Title: Map7d3 (MAP7 domain-containing protein 3), Mus musculus

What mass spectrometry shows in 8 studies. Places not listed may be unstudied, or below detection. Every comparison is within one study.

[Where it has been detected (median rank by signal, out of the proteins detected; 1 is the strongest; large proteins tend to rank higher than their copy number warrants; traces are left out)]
* cortical GFP-negative cells  #1400 of 3200 (1 study)
* embryonic stem cells  #3700 of 6600 (2 studies, 2800 to 4600)
* testis  #4600 of 8600 (1 study)
* hippocampus  #4500 of 6600 (1 study)

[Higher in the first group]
* 48 h vs 0 h [mouse embryonic stem cell-derived gastruloids]: quantified only in 48 h (n=3)

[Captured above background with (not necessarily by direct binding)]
* gamma1-COP-ultraID pull-down vs Ago2-ultraID pull-down, mock-treated [streptavidin pull-downs from mouse P19 cells expressing gamma1-COP-ultraID vs streptavidin pull-downs from mouse P19 cells expressing ultraID-Ago2]: quantified only in gamma1-COP mock (n=3)

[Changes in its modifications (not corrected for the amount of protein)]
* Y739 and/or S740 phosphorylation (A2AEY4): high KCl (56 mM, 5 min) vs low KCl (5.6 mM, 5 min) [cultured hippocampal neurons from mouse embryos (DIV21)]: 2.5x lower (n=4)